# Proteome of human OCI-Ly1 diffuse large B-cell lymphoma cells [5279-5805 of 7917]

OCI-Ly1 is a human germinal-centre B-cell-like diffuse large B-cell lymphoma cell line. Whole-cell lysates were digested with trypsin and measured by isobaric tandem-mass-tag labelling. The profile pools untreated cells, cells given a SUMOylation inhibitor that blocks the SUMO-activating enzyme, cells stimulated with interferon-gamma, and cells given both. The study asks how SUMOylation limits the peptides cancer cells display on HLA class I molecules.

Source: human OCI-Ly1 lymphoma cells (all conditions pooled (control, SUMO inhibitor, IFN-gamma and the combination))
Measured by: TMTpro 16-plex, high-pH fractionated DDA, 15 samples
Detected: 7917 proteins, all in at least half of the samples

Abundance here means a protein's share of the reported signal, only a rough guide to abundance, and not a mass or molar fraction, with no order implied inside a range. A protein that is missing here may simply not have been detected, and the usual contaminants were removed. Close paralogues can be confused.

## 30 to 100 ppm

ABITRAM
AIFM2
ALG13
ALG5
ALG9
ANKRD12
AP5S1
ARL14EP
ARL3
ASDURF
ASL
ATF1
ATG101
ATP2B3
ATP5F1D
ATP6AP1
ATP8A1
ATPAF1
BAG4
BCL2L1
BCL7C
BICRA
C1GALT1C1
C4B/C4A
C5orf24
CA8
CARHSP1
CD55
CDK16
CENPS
CEP295
CHI3L2
CHMP3
CLCN7
CNTROB
COA1
COMMD1
COMMD8
COX15
COX7B
CRAMP1
CRTC2
CSPP1
CTBS
CTSH
CYB5B
D2HGDH
DDX19B
DPH7
DROSHA
EIF4E2
EIF4EBP2
ESRP2
FADS2
FAM177A1
FAM8A1
FANCA
FBXO11
FBXO6
FGFR1OP2
FMC1
FMNL3
FUNDC2
GDPGP1
GINM1
GMNN
GPR107
GPR180
GSKIP
H1-0
HACD2
HERPUD1
HEXIM1
HEXIM2
HIVEP3
HMGN4
IL2RG
IL7R
KAT14
KDSR
KIAA0586
KIF24
KLHL18
LENG1
LETMD1
LGALS9
LIN37
LSR
MAFG
MAP2K7
MCU
MDM2
MINPP1
MTERF4
MTMR9
MUL1
MYO19
N4BP2
N4BP2L2
NAA20
NAAA
NADK
NADSYN1
NAGPA
NDUFA11
NKAP
NKIRAS2
NLRC5
NOTCH1
NRSN2
NT5C
NUAK2
NUCKS1
OSTM1
PANK2
PARP8
PDCD7
PDP1
PFDN4
PHAF1
PHF12
PHF20
PIP4P1
PLA2G6
PLD3
POC5
POLR3G
POU2AF1
PRR14
PRR3
PSD3
PTTG1IP
PXN
QPCTL
RAB23
RAB29
RAB5IF
RABEPK
RABL2B/RABL2A
RBIS
RBM18
RBM38/RBM24
RHOF
RIDA
RPP25L
RRAS2
SACS
SAMD4B
SC5D
SCAMP2
SELENOK
SF3B4
SH2B2
SHQ1
SIRT6
SLC33A1
SLC38A9
SLC7A6OS
SNX14
SNX18
SPIN1
STIM2
STX3
SURF4
SZT2
TADA2B
TAF11
TAGAP
TARBP2
TBCEL
TBL1X/TBL1Y
TFDP2
THEM4
TINF2
TMC6
TMEM126A
TMEM223
TMEM263
TMEM87A
TNRC18
TP63
TPRKB
TRAM1
TRPM7
TSEN15
TSTD1
TTC7A
TXNDC17
UQCC1
USP42
WDR24
WDR83
ZDHHC21
ZDHHC3
ZFP62
ZNF316
ZNF408
ZNF430
ZNF460
ZNF740
ZSCAN21

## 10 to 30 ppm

ABCB4
ABLIM1
ACD
ACSF2
AIM2
AK5
ALKBH6
AMMECR1L
ANKRD36
AP5B1
ARB2A
ARL6IP4
ARMC5
ARPC1A
ASB2
ATP6V1F
ATP6V1G1
ATP7A
ATP9B
AUH
AUTS2
AZI2
B3GALT6
B3GNT2
B4GALT5
BAG3
BAP1
BCAS4
BCS1L
BLOC1S3
BMP7
BOD1
C15orf39
C1D
C1orf174
CARD8
CASD1
CASP4
CBX2
CD37
CDC26
CDIPT
CDK19
CDKN3
CEP104
CEP63
CEP83
CERK
CHFR
CHMP6
CHST11
CIAO2B
CLK3
CMTR2
CNIH4
COCH
COQ8B
CPEB4
CRTAP
CXCR4
CYB561A3
CYB5A
CYTIP
DAPK2
DBF4
DCAF6
DHRS7B
DLGAP4
DMAC2
DNAJC15
DNAJC25/GNG10
DPH6
DPP7
DPY19L1
E2F5
E2F8
EAPP
EFCAB14
ELMO2
ELOVL1
ENOX1/MCM10/CCDC7
EPB41L2
ERCC6L2
FADD
FAM53B
FAM83G
FAM98C
FBRS
FBXL6
FBXO41
FBXW4
FLVCR1
GABPB2
GALNS
GLTP
GNB4
GNB5
GNG5/GNG5B
GPAT4
GPATCH2
GZF1
H1-3
HAGH
HEXD
HMCN1
HPCAL1/HPCA
HPGD
HSCB
HUS1
HYCC2
IER3IP1
IFI44L
IFNAR1
IL10RB
ING5
INPP4A
IQCG
IRF1
IRF7
ITGB1BP1
ITGB2
JUNB
KATNAL1
KCMF1
KLHL14
KLHL5
LAMTOR3
LENG9
LITAF
LMBRD1
LRCH1
LRRC14
LRRC42
LSM3
LSM7
LYRM2
LZTR1
MAD2L2
MAGED1
MAP3K5
MAST2
MAST3
MBOAT7
MCL1
MCM8
MCM9
MDM1
MECR
MICOS10
MIER3
MIF4GD
MITD1
MKRN1
MLLT10
MMADHC
MPV17L2
MRM1
MRPL14
MRPL27
MRPL40
MRPS12
MSL3
MTRR
MZT2A
NCAPH2
NCBP2AS2
NDUFAF8
NDUFB8
NEIL3
NET1
NFAT5
NPIPB4/NPIPB12/NPIPB3/…
NQO1
NR3C2
NRAS
NRM
NUDT3
NUDT8
ODR4
OPTN
PAFAH1B2
PCCB
PCGF6
PCMTD2
PCNX3
PDE6D
PDIA5
PDK2
PEX16
PGPEP1
PHLPP1
PISD
POLR2I
POLR3K
POM121C
POT1
PPM1D
PPM1K
PPP2R3B
PPP3CC
PRCP
PROSER1
PYCR1
RAB12
RAB24
RAB2B
RAB33A
RAB33B
RAB3IP
RASGRP2
RASSF5
RBM48
RBMS1/RBMS2
RBMX2
REPIN1
RER1
RETREG3
RFK
RFX7
RGS3
RHPN2/RHPN2P1
RIMKLB
RNF34
RNF41
RP9
RPL39P5/RPL39
RSL24D1
RSPRY1
RWDD2B
S100A13
SAC3D1
SAV1
SCAI
SCO2
SDHAF4
SDR39U1
SEC61B
SERPINB6
SFR1
SFXN4
SGK3
SH2D3C
SH3BP5L
SIRT3
SLC25A24
SLC25A35
SLC25A36
SLC37A4
SLC39A11
SLC43A2
SLC5A3
SMIM12
SMIM20
SNRPE
SPICE1
SPIDR
SPPL2B
SPR
SRF
SRR
SRXN1
STARD9
STX6
SUPT20H
SYTL1
TAF12
TATDN3
TBP/TBPL2
TCHP
TCIRG1
TEDC1
TEPSIN
TERF1
TESK1
THAP11
TICAM1
TIMM10B
TIMM22
TIMM29
TLE4
TLR10
TMEM38B
TMEM97
TNFRSF10B
TNIP2
TOMM6
TOR3A
TPCN1
TRADD
TRAF3IP1
TRIM37
TRIT1
TTL
TUBB4A
TXNDC15
UBIAD1
UGT8
UNG
USP32/USP6
USP9Y
VMA12
VMA21
VMA22
WDR89
XRCC3
XXYLT1
YAF2
YY1AP1
ZBTB1
ZBTB44
ZC3H12A
ZC3H6
ZCCHC2
ZFP1
ZFP36L1
ZHX1
ZKSCAN8
ZMAT3
ZNF101
ZNF250
ZNF444
ZNF511
ZNF696
ZNF711
ZNF724
ZNF93